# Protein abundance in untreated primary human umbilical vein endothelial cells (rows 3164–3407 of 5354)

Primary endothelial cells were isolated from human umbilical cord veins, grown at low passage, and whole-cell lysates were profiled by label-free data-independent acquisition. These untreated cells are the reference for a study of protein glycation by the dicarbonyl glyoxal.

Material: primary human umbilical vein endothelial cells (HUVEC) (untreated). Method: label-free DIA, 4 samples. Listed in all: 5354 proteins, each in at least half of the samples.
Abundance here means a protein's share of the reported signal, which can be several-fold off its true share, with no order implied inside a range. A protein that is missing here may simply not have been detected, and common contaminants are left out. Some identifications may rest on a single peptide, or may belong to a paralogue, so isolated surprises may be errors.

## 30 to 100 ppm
AARS2
AASDHPPT
AASS
ABCA4
ABCD1
ACOT1
ACOX3
ACYP1
AGPAT5
AIDA
AK6
AKR1C3
ALDH3A2
ALDH4A1
ANGEL2
ANKFY1
ANKRD62
ARHGEF10
ARIH1
ARL2BP
ARL6IP6
ARPIN
ARSA
ASL
ATAD1
ATG4B
BLOC1S2
C11orf54
C2CD2
CALCRL
CASP1
CBL
CCS
CDC42EP1
CDK9
CEBPZ
CEMIP2
CHAMP1
CIAO2B
CISD1
CLDN11
CLIP1
CLPTM1L
CMBL
CNTNAP1
COA3
COA6
COG3
COL3A1
COL5A2
COMMD3
COMMD6
COX17
CRAT
CSTF1
CUL5
DCK
DCUN1D5
DGKA
DIP2B
DIRAS1
DNAAF5
DOHH
DSP
DUSP23
EFL1
EFR3A
EIF2D
ENAH
ENDOD1
EPB41L2
EPS15
EXOC2
EXOC4
EXOSC2
EXOSC9
FLAD1
FMC1
FNBP1
FOXK1
FTL
FUCA1
GADD45GIP1
GCA
GCC2
GCDH
GDF3
GEMIN5
GLCE
GLYR1
GMDS
GMFB
GNPAT
GON7
GPAA1
GPATCH8
GRN
HDAC9
HDHD5
HID1
HLA-H
HSPBP1
IFT27
ILKAP
INPP5D
INTS7
ISY1
JAGN1
JMJD6
KGD4
KRAS
LAMA1
LAMTOR2
LCMT1
LPCAT3
LRRC57
LRRFIP1
LZIC
MAGI3
MAGOH
MAK16
MAN2B2
MANSC4
MCCC2
MCTP1
MECR
MICAL2
MORC2
MRPL10
MRPL13
MRPL18
MRPL4
MRPL40
MRPS16
MRPS21
MRPS26
MRPS31
MSH2
MT-ND1
MTPAP
MVD
MXRA7
MYL6B
MYO1E
NDE1
NEDD4
NELFCD
NIF3L1
NOP16
NOSIP
NPC1
NT5C2
NUDCD3
NUDT16
NUP160
NUP43
OS9
PAPOLA
PAXBP1
PDCL
PDCL3
PDPR
PFN3
PGM1
PLEKHO2
POLR1C
PPIL4
PPP1R8
PPP1R9B
PPP2R5E
PPP4R3A
PPP6R3
PRKAB1
PSME4
PUM2
RAB3D
RAB3GAP2
RAB4A
RABGAP1
RARS2
RBMX2
RELL1
RFXANK
RNF126
RPAP3
RPP30
RRM2B
SAP30BP
SCFD2
SEC23B
SERPINB1
SHMT1
SKIC2
SLC12A4
SLC12A5
SLC25A20
SLK
SMAP
SNX27
SNX4
SPHK1
SRC
SRP19
SRPK2
STAM
STAT6
SURF6
SYAP1
TELO2
TFIP11
THOC3
THOC6
TMEM245
TMEM9
TNFRSF10B
TNPO2
TOM1L2
TPD52
TPMT
TRIM47
TRIP10
TRMT10C
TRMT112
TTC6
UBE2G1
UBE2Q1
UBFD1
UBL4A
USP34
VAMP7
VPS11
VPS26B
WASL
WDR6
WTAP
XPO5
XRCC1
XXYLT1
ZFYVE19
ZNF185
ZNF346
ZNF638
ZNF750
ZPR1